# UBE2H (ubiquitin-conjugating enzyme E2H), Equus caballus

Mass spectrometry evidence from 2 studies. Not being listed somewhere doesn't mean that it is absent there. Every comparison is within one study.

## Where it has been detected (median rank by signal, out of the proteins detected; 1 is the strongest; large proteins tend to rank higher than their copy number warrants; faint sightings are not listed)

  left ventricle [#2400 of 4500 (1 study)]
  superficial digital flexor tendon [#2500 of 4600 (1 study)]
  right atrium [#2600 of 4800 (1 study)]
  left atrium [#2600 of 4500 (1 study)]
  right ventricle [#2600 of 4600 (1 study)]
  common digital extensor tendon [#2500 of 3800 (1 study)]
  deep digital flexor tendon [#2600 of 3900 (1 study)]